Vitamin B6

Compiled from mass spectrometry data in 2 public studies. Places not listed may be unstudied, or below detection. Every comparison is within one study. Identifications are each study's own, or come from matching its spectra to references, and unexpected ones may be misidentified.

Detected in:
- open ocean seawater (microbial community)	1 study
- coastal seawater (microbial community)	1 study
- seawater (microbial community)	1 study
- sea ice (microbial community)	1 study